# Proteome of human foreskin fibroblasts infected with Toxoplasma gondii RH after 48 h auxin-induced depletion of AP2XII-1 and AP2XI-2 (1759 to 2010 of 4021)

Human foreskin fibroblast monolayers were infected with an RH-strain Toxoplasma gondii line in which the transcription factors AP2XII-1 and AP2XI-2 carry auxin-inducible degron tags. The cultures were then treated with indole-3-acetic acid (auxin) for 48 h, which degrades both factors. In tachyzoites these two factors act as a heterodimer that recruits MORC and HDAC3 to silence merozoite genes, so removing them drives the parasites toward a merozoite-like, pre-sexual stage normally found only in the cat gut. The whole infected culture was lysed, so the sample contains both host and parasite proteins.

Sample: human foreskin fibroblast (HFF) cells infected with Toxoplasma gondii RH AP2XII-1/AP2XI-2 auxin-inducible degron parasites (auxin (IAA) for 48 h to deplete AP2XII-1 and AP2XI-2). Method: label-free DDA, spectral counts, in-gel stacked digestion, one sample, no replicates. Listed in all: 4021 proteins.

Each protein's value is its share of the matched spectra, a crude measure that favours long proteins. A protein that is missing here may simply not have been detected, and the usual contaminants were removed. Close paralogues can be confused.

BN1205_073210 (Hydrolase) from Toxoplasma gondii: 0.014%; SUPT16H (FACT complex subunit SPT16) from Homo sapiens: 0.014%; SUGT1 (Protein SGT1 homolog) from Homo sapiens: 0.014%; RAB21 (Ras-related protein Rab-21) from Homo sapiens: 0.014%; BN1205_052050 (Alba 1) from Toxoplasma gondii: 0.014%; HNRNPL (Heterogeneous nuclear ribonucleoprotein L) from Homo sapiens: 0.014%; BN1205_080490 (60s ribosomal protein L31, putative) from Toxoplasma gondii: 0.014%; BN1205_094390 (WD domain, G-beta repeat-containing protein) from Toxoplasma gondii: 0.014%; BN1205_005700 (Phosducin-like protein) from Toxoplasma gondii: 0.014%; TGVEG_236580 (H/ACA ribonucleoprotein complex subunit 2) from Toxoplasma gondii: 0.014%; A0A0F7UPD0 (HAD hydrolase, family IIA protein) from Toxoplasma gondii: 0.014%; RAN (GTP-binding nuclear protein Ran) from Homo sapiens: 0.014%; EIF5B (Eukaryotic translation initiation factor 5B) from Homo sapiens: 0.014%; BN1205_014200 (Prefoldin subunit 2) from Toxoplasma gondii: 0.014%; BN1205_039940 (Protease inhibitor PI2) from Toxoplasma gondii: 0.014%; BN1205_045240 (Dolichyl-di-phosphooligosaccharide-protein glycotransferase, putative) from Toxoplasma gondii: 0.014%; BN1205_060390 (Putative zinc finger (C-x8-C-x5-C-x3-H)-2) from Toxoplasma gondii: 0.014%; BN1205_099020 (Phytanoyl-CoA dioxygenase (PhyH) superfamily protein) from Toxoplasma gondii: 0.014%; BN1205_040745 (DEAD box protein 1) from Toxoplasma gondii: 0.014%; BN1205_069930 (ZPR1 zinc finger domain-containing protein) from Toxoplasma gondii: 0.014%; TGVEG_290940 (Transmembrane 9 superfamily member) from Toxoplasma gondii: 0.014%; UBA6 (Ubiquitin-like modifier-activating enzyme 6) from Homo sapiens: 0.014%; BN1205_074560 (Orotidine 5'-phosphate decarboxylase) from Toxoplasma gondii: 0.014%; BN1205_071220 (Microneme protein MIC6) from Toxoplasma gondii: 0.014%.
BN1205_064130 (Ubiquitin family protein) from Toxoplasma gondii: 0.014%; BN1205_003380 (Lactoylglutathione lyase) from Toxoplasma gondii: 0.014%; BN1205_107540 (Uncharacterized protein) from Toxoplasma gondii: 0.014%; BN1205_020190 (Inhibitor of cysteine protease 2) from Toxoplasma gondii: 0.014%; BN1205_017620 (protein-serine/threonine phosphatase) from Toxoplasma gondii: 0.014%; BN1205_019920 (Casein kinase II subunit beta) from Toxoplasma gondii: 0.014%; BN1205_014500 (Holocytochrome c-type synthase) from Toxoplasma gondii: 0.014%; BN1205_031430 (holo-[acyl-carrier-protein] synthase) from Toxoplasma gondii: 0.014%; BN1205_069890 (Gpi16 subunit, GPI transamidase component protein) from Toxoplasma gondii: 0.014%; BN1205_043730 (ATP-dependent RNA helicase) from Toxoplasma gondii: 0.014%; BN1205_033240 (peptidylprolyl isomerase) from Toxoplasma gondii: 0.014%; BN1205_052770 (PUB domain-containing protein) from Toxoplasma gondii: 0.014%; BN1205_056120 (Histone arginine methyltransferase PRMT3) from Toxoplasma gondii: 0.014%; BN1205_103410 (U4/U6 small nuclear ribonucleoprotein, putative) from Toxoplasma gondii: 0.014%; BN1205_058510 (Transmembrane protein) from Toxoplasma gondii: 0.014%; BN1205_080570 (Pantoate--beta-alanine ligase) from Toxoplasma gondii: 0.014%; BN1205_049390 (20 kDa chaperonin, chloroplastic) from Toxoplasma gondii: 0.014%; BN1205_089790 (mannosyl-oligosaccharide glucosidase) from Toxoplasma gondii: 0.014%; BN1205_025410 (ER membrane protein complex subunit 3) from Toxoplasma gondii: 0.014%; BN1205_022290 (GTP-binding protein, putative) from Toxoplasma gondii: 0.014%; BN1205_023680 (3-hydroxyacyl-CoA dehydrogenase, NAD binding domain-containing protein) from Toxoplasma gondii: 0.014%; BN1205_036050 (DNA-directed RNA polymerase II RPB3) from Toxoplasma gondii: 0.014%; TGVEG_291820 (RNA helicase (UPF2 interacting domain) protein) from Toxoplasma gondii: 0.014%; TGVEG_277970 (Dolichol-phosphate mannosyltransferase subunit 1) from Toxoplasma gondii: 0.014%.
BN1205_059090 (SWI/SNF-related matrix-associated actin-dependent regulator of chromatin, putative) from Toxoplasma gondii: 0.014%; BN1205_069300 (Putative transmembrane protein) from Toxoplasma gondii: 0.014%; GGH (Gamma-glutamyl hydrolase) from Homo sapiens: 0.014%; AGK (Acylglycerol kinase, mitochondrial) from Homo sapiens: 0.014%; CAPRIN1 (Caprin-1) from Homo sapiens: 0.014%; BN1205_045170 (subtilisin) from Toxoplasma gondii: 0.014%; MMP14 (Matrix metalloproteinase-14) from Homo sapiens: 0.014%; GNA11 (Guanine nucleotide-binding protein subunit alpha-11) from Homo sapiens: 0.014%; BN1205_007130 (Putative transmembrane protein) from Toxoplasma gondii: 0.014%; QSOX2 (Sulfhydryl oxidase 2) from Homo sapiens: 0.014%; LSS (Lanosterol synthase) from Homo sapiens: 0.014%; NSDHL (Sterol-4-alpha-carboxylate 3-dehydrogenase, decarboxylating) from Homo sapiens: 0.014%; BN1205_073190 (Nucleolar GTP-binding protein, putative) from Toxoplasma gondii: 0.014%; BN1205_010070 (Phosphodiesterase) from Toxoplasma gondii: 0.014%; TGVEG_260600 (Pumilio-family RNA binding repeat-containing protein) from Toxoplasma gondii: 0.014%; ERAP1 (Endoplasmic reticulum aminopeptidase 1) from Homo sapiens: 0.014%; RAB32 (Ras-related protein Rab-32) from Homo sapiens: 0.014%; SAMM50 (Sorting and assembly machinery component 50 homolog) from Homo sapiens: 0.014%; OPA1 (Dynamin-like GTPase OPA1, mitochondrial) from Homo sapiens: 0.014%; BN1205_109220 (CPSF A subunit region protein) from Toxoplasma gondii: 0.014%; AP3B1 (AP-3 complex subunit beta-1) from Homo sapiens: 0.014%; SRSF1 (Serine/arginine-rich splicing factor 1) from Homo sapiens: 0.014%; HSPE1 (10 kDa heat shock protein, mitochondrial) from Homo sapiens: 0.014%; BN1205_075690 (Putative polypeptide n-acetylgalactosaminyltransferase 12) from Toxoplasma gondii: 0.014%.
BN1205_009290 (Eukaryotic translation initiation factor 2D,related) from Toxoplasma gondii: 0.014%; U2AF2 (Splicing factor U2AF 65 kDa subunit) from Homo sapiens: 0.013%; NMT1 (Glycylpeptide N-tetradecanoyltransferase 1) from Homo sapiens: 0.013%; ARF6 (ADP-ribosylation factor 6) from Homo sapiens: 0.013%; FAM114A1 (Protein NOXP20) from Homo sapiens: 0.013%; MRPS22 (Small ribosomal subunit protein mS22) from Homo sapiens: 0.013%; PPP2R5C (Serine/threonine-protein phosphatase 2A 56 kDa regulatory subunit gamma isoform) from Homo sapiens: 0.013%; SF3B2 (Splicing factor 3B subunit 2) from Homo sapiens: 0.013%; FHL1 (Four and a half LIM domains protein 1) from Homo sapiens: 0.013%; DBN1 (Drebrin) from Homo sapiens: 0.013%; P3H3 (Prolyl 3-hydroxylase 3) from Homo sapiens: 0.013%; RAB18 (Ras-related protein Rab-18) from Homo sapiens: 0.013%; ADPGK (ADP-dependent glucokinase) from Homo sapiens: 0.013%; MRPL44 (Large ribosomal subunit protein mL44) from Homo sapiens: 0.013%; TUBG2 (Tubulin gamma-2 chain) from Homo sapiens: 0.013%; TMOD3 (Tropomodulin-3) from Homo sapiens: 0.013%; BN1205_085345 (RING-type domain-containing protein) from Toxoplasma gondii: 0.013%; TGVEG_273130 (SAG-related sequence SRS30A) from Toxoplasma gondii: 0.013%; HNRNPA0 (Heterogeneous nuclear ribonucleoprotein A0) from Homo sapiens: 0.013%; CD81 (CD81 antigen) from Homo sapiens: 0.013%; LGALS3 (Galectin-3) from Homo sapiens: 0.013%; PLP1 (Perforin-like protein 1) from Toxoplasma gondii: 0.013%; BN1205_034140 (Putative transmembrane protein) from Toxoplasma gondii: 0.013%; BN1205_108120 (DUF6827 domain-containing protein) from Toxoplasma gondii: 0.013%.
RPS21 (Small ribosomal subunit protein eS21) from Homo sapiens: 0.013%; TMEM165 (Putative divalent cation/proton antiporter TMEM165) from Homo sapiens: 0.013%; BN1205_107870 (C3H1-type domain-containing protein) from Toxoplasma gondii: 0.013%; CTPS1 (CTP synthase 1) from Homo sapiens: 0.013%; BN1205_076430 (Rab1 protein) from Toxoplasma gondii: 0.013%; BN1205_026150 (60S ribosomal protein L28, putative) from Toxoplasma gondii: 0.013%; BN1205_106580 (Histone H2B) from Toxoplasma gondii: 0.013%; BN1205_090800 (PITH domain protein) from Toxoplasma gondii: 0.013%; TGVEG_288570 (Uncharacterized protein) from Toxoplasma gondii: 0.013%; BN1205_094880 (Transmembrane protein) from Toxoplasma gondii: 0.013%; BN1205_057890 (Mediator complex subunit MED11) from Toxoplasma gondii: 0.013%; BN1205_007730 (Signal peptidase complex subunit 3) from Toxoplasma gondii: 0.013%; BN1205_084110 (Transmembrane protein) from Toxoplasma gondii: 0.013%; GBA1 (Lysosomal acid glucosylceramidase) from Homo sapiens: 0.013%; RRAS (Ras-related protein R-Ras) from Homo sapiens: 0.013%; PCNA (Proliferating cell nuclear antigen) from Homo sapiens: 0.013%; RPL13 (Large ribosomal subunit protein eL13) from Homo sapiens: 0.013%; PRCP (Lysosomal Pro-X carboxypeptidase) from Homo sapiens: 0.013%; RAD23B (UV excision repair protein RAD23 homolog B) from Homo sapiens: 0.013%; EIF5 (Eukaryotic translation initiation factor 5) from Homo sapiens: 0.013%; RPL8 (Large ribosomal subunit protein uL2) from Homo sapiens: 0.013%; UBE2L3 (Ubiquitin-conjugating enzyme E2 L3) from Homo sapiens: 0.013%; PON2 (Serum paraoxonase/arylesterase 2) from Homo sapiens: 0.013%; CDC37 (Hsp90 co-chaperone Cdc37) from Homo sapiens: 0.013%.
BN1205_049183 (Putative transmembrane protein) from Toxoplasma gondii: 0.013%; BN1205_065600 (SPOC domain-containing protein) from Toxoplasma gondii: 0.013%; POFUT1 (GDP-fucose protein O-fucosyltransferase 1) from Homo sapiens: 0.013%; RPL27 (Large ribosomal subunit protein eL27) from Homo sapiens: 0.013%; ALDOC (Fructose-bisphosphate aldolase C) from Homo sapiens: 0.013%; EIF6 (Eukaryotic translation initiation factor 6) from Homo sapiens: 0.013%; BN1205_094710 (CDK5 regulatory subunit-associated) from Toxoplasma gondii: 0.013%; YWHAG (14-3-3 protein gamma) from Homo sapiens: 0.013%; RAB11B (Ras-related protein Rab-11B) from Homo sapiens: 0.013%; BN1205_034800 (Amidohydrolase domain-containing protein) from Toxoplasma gondii: 0.013%; TGVEG_226000 (ATP synthase) from Toxoplasma gondii: 0.013%; BN1205_026360 (MaoC family domain-containing protein) from Toxoplasma gondii: 0.013%; BN1205_022030 (Triosephosphate isomerase) from Toxoplasma gondii: 0.013%; BN1205_053570 (40s ribosomal protein S20, putative) from Toxoplasma gondii: 0.013%; BN1205_050900 (proteasome endopeptidase complex) from Toxoplasma gondii: 0.013%; BN1205_023120 (Ribosome production factor 2 homolog) from Toxoplasma gondii: 0.013%; BN1205_093860 (RNA recognition motif-containing protein) from Toxoplasma gondii: 0.013%; BN1205_106470 (Calmodulin) from Toxoplasma gondii: 0.013%; BN1205_034010 (Micronemal protein 1 galectin-like domain-containing protein) from Toxoplasma gondii: 0.013%; BN1205_092300 (ribose-5-phosphate isomerase) from Toxoplasma gondii: 0.013%; BN1205_029330 (Uncharacterized protein) from Toxoplasma gondii: 0.013%; PDXK (Pyridoxal kinase) from Homo sapiens: 0.013%; TPP1 (Tripeptidyl-peptidase 1) from Homo sapiens: 0.013%; EIF3H (Eukaryotic translation initiation factor 3 subunit H) from Homo sapiens: 0.013%.
RSL1D1 (Ribosomal L1 domain-containing protein 1) from Homo sapiens: 0.013%; PDHA1 (Pyruvate dehydrogenase E1 component subunit alpha, somatic form, mitochondrial) from Homo sapiens: 0.013%; CNP (2',3'-cyclic-nucleotide 3'-phosphodiesterase) from Homo sapiens: 0.013%; RALA (Ras-related protein Ral-A) from Homo sapiens: 0.013%; TPT1 (Translationally-controlled tumor protein) from Homo sapiens: 0.013%; COX5A (Cytochrome c oxidase subunit 5A, mitochondrial) from Homo sapiens: 0.013%; IDH3A (Isocitrate dehydrogenase [NAD] subunit alpha, mitochondrial) from Homo sapiens: 0.013%; ITGB5 (Integrin beta-5) from Homo sapiens: 0.013%; BN1205_000590 (Proteasome activator subunit, putative) from Toxoplasma gondii: 0.013%; PRKAR2A (cAMP-dependent protein kinase type II-alpha regulatory subunit) from Homo sapiens: 0.013%; PSMC1 (26S proteasome regulatory subunit 4) from Homo sapiens: 0.013%; SLC25A13 (Electrogenic aspartate/glutamate antiporter SLC25A13, mitochondrial) from Homo sapiens: 0.013%; BN1205_096060 (Putative small GTPase Rab2) from Toxoplasma gondii: 0.013%; HNRNPDL (Heterogeneous nuclear ribonucleoprotein D-like) from Homo sapiens: 0.013%; GYS1 (Glycogen [starch] synthase, muscle) from Homo sapiens: 0.013%; PSMB5 (Proteasome subunit beta type-5) from Homo sapiens: 0.013%; PEBP1 (Phosphatidylethanolamine-binding protein 1) from Homo sapiens: 0.013%; DNAJA1 (DnaJ homolog subfamily A member 1) from Homo sapiens: 0.013%; STIP1 (Stress-induced-phosphoprotein 1) from Homo sapiens: 0.013%; MCM2 (DNA replication licensing factor MCM2) from Homo sapiens: 0.013%; SLC16A1 (Monocarboxylate transporter 1) from Homo sapiens: 0.013%; KLC1 (Kinesin light chain 1) from Homo sapiens: 0.013%; NUP160 (Nuclear pore complex protein Nup160) from Homo sapiens: 0.013%; RBM39 (RNA-binding protein 39) from Homo sapiens: 0.013%.
PDIA5 (Protein disulfide-isomerase A5) from Homo sapiens: 0.013%; PAPSS2 (Bifunctional 3'-phosphoadenosine 5'-phosphosulfate synthase 2) from Homo sapiens: 0.013%; HERC4 (Probable E3 ubiquitin-protein ligase HERC4) from Homo sapiens: 0.013%; TOR1AIP1 (Torsin-1A-interacting protein 1) from Homo sapiens: 0.013%; CYP20A1 (Cytochrome P450 20A1) from Homo sapiens: 0.013%; TMEM87A (Transmembrane protein 87A) from Homo sapiens: 0.013%; NAA15 (N-alpha-acetyltransferase 15, NatA auxiliary subunit) from Homo sapiens: 0.013%; TBL2 (Transducin beta-like protein 2) from Homo sapiens: 0.013%; SEC23IP (SEC23-interacting protein) from Homo sapiens: 0.013%; TGVEG_267650 (Uncharacterized protein) from Toxoplasma gondii: 0.013%; BN1205_011450 (Putative SWI2/SNF2 Brahma) from Toxoplasma gondii: 0.013%; BN1205_008950 (cysteine desulfurase) from Toxoplasma gondii: 0.013%; BN1205_104260 (Uncharacterized protein) from Toxoplasma gondii: 0.013%; BN1205_054600 (Structural maintenance of chromosomes protein) from Toxoplasma gondii: 0.013%; TGVEG_223600 (Transmembrane protein) from Toxoplasma gondii: 0.013%; ALDH2 (Aldehyde dehydrogenase, mitochondrial) from Homo sapiens: 0.013%; PGLS (6-phosphogluconolactonase) from Homo sapiens: 0.013%; PSAP (Prosaposin) from Homo sapiens: 0.013%; BN1205_040160 (Microneme protein MIC4) from Toxoplasma gondii: 0.013%; BN1205_095520 (Putative M phase phosphoprotein MPP10) from Toxoplasma gondii: 0.013%; BN1205_047245 (Inositol polyphosphate-related phosphatase domain-containing protein) from Toxoplasma gondii: 0.013%; TGVEG_299130 (Uncharacterized protein) from Toxoplasma gondii: 0.013%; TGVEG_228770 (Uncharacterized protein) from Toxoplasma gondii: 0.013%; BN1205_080810 (Uncharacterized protein) from Toxoplasma gondii: 0.013%.
TGVEG_312230 (DNA topoisomerase 2) from Toxoplasma gondii: 0.013%; BN1205_068060 (Uncharacterized protein) from Toxoplasma gondii: 0.013%; HNRNPF (Heterogeneous nuclear ribonucleoprotein F) from Homo sapiens: 0.013%; PYGB (Glycogen phosphorylase, brain form) from Homo sapiens: 0.013%; BN1205_000730 (Flap endonuclease 1) from Toxoplasma gondii: 0.013%; BN1205_037670 (EF hand domain-containing protein) from Toxoplasma gondii: 0.013%; BN1205_068640 (Memo family protein) from Toxoplasma gondii: 0.013%; BN1205_002630 (Calmodulin) from Toxoplasma gondii: 0.013%; BN1205_053330 (Serine/threonine-protein phosphatase PGAM5, mitochondrial) from Toxoplasma gondii: 0.013%; NDUFA10 (NADH dehydrogenase [ubiquinone] 1 alpha subcomplex subunit 10, mitochondrial) from Homo sapiens: 0.013%; BN1205_107240 (Calcyclin binding protein, putative) from Toxoplasma gondii: 0.013%; BN1205_017550 (Dense granule protein 1 / major antigenp24) from Toxoplasma gondii: 0.013%; BN1205_004940 (3'-5' exonuclease domain-containing protein) from Toxoplasma gondii: 0.013%; BN1205_048920 (tRNA pseudouridine synthase) from Toxoplasma gondii: 0.013%; BN1205_085920 (Ubiquitin family protein) from Toxoplasma gondii: 0.013%; MIF (Macrophage migration inhibitory factor) from Homo sapiens: 0.013%; BN1205_031770 (Toxofilin) from Toxoplasma gondii: 0.013%; BN1205_055490 (Small nuclear ribonucleoprotein E) from Toxoplasma gondii: 0.013%; BN1205_083290 (60s ribosomal protein L19, putative) from Toxoplasma gondii: 0.013%; TGVEG_209290 (Ribosomal protein RPS28) from Toxoplasma gondii: 0.013%; BN1205_033680 (Dense granule protein 5) from Toxoplasma gondii: 0.013%; PSMD12 (26S proteasome non-ATPase regulatory subunit 12) from Homo sapiens: 0.013%; PSMA7 (Proteasome subunit alpha type-7) from Homo sapiens: 0.013%; BN1205_002550 (Flavodoxin domain-containing protein) from Toxoplasma gondii: 0.013%.
BN1205_096110 (P-type Cu(+) transporter) from Toxoplasma gondii: 0.013%; BN1205_050860 (dTMP kinase) from Toxoplasma gondii: 0.013%; BN1205_105920 (RNA helicase-1) from Toxoplasma gondii: 0.013%; DLAT (Dihydrolipoyllysine-residue acetyltransferase component of pyruvate dehydrogenase complex, mitochondrial) from Homo sapiens: 0.013%; CRTAP (Cartilage-associated protein) from Homo sapiens: 0.013%; BN1205_071160 (RNA methyltransferase, TrmH family domain-containing protein) from Toxoplasma gondii: 0.013%; BN1205_102980 (Proteasome activator Blm10 mid region domain-containing protein) from Toxoplasma gondii: 0.013%; BN1205_053030 (Putative transmembrane protein) from Toxoplasma gondii: 0.013%; BN1205_081170 (Uncharacterized protein) from Toxoplasma gondii: 0.013%; BN1205_061950 (Uncharacterized protein) from Toxoplasma gondii: 0.013%; BN1205_062100 (Replication factor C subunit 1) from Toxoplasma gondii: 0.013%; BN1205_018620 (Bifunctional protein FolC subfamily protein) from Toxoplasma gondii: 0.013%; PLXNB2 (Plexin-B2) from Homo sapiens: 0.013%; BN1205_042320 (Acetyil CoA acetyltransferase/thiolase,putative) from Toxoplasma gondii: 0.013%; BN1205_014050 (DHHC zinc finger domain-containing protein) from Toxoplasma gondii: 0.013%; BN1205_037130 (ADA2-A transcriptional co-activator SAGA component) from Toxoplasma gondii: 0.013%; NUP205 (Nuclear pore complex protein Nup205) from Homo sapiens: 0.013%; BN1205_037480 (5'-nucleotidase, C-terminal domain-containing protein) from Toxoplasma gondii: 0.013%; BN1205_052520 (Putative splicesome-associated protein) from Toxoplasma gondii: 0.013%; NBAS (NBAS subunit of NRZ tethering complex) from Homo sapiens: 0.013%; BN1205_050070 (1-phosphatidylinositol 4-kinase) from Toxoplasma gondii: 0.013%; BN1205_095310 (Putative transmembrane protein) from Toxoplasma gondii: 0.013%; TGVEG_255890 (monodehydroascorbate reductase (NADH)) from Toxoplasma gondii: 0.013%; A0A0F7VEH9 (DnaJ domain-containing protein) from Toxoplasma gondii: 0.013%.
BN1205_031050 (Exportin-T) from Toxoplasma gondii: 0.013%; BN1205_039360 (mRNA decapping enzyme, putative) from Toxoplasma gondii: 0.013%; TGVEG_321450 (Myb family DNA-binding domain-containing protein) from Toxoplasma gondii: 0.013%; TGVEG_205130 (Glyoxalase) from Toxoplasma gondii: 0.013%; MPRIP (Myosin phosphatase Rho-interacting protein) from Homo sapiens: 0.013%; RFTN1 (Raftlin) from Homo sapiens: 0.013%; PXDN (Peroxidasin homolog) from Homo sapiens: 0.013%; CKAP5 (Cytoskeleton-associated protein 5) from Homo sapiens: 0.013%; BN1205_070080 (U4/U6 small nuclear ribonucleoprotein, putative) from Toxoplasma gondii: 0.013%; BN1205_035400 (Ubiquitin family domain-containing protein) from Toxoplasma gondii: 0.013%; BN1205_049750 (Tetratricopeptide repeat-containing protein) from Toxoplasma gondii: 0.013%; BN1205_025070 (Putative transmembrane protein) from Toxoplasma gondii: 0.013%.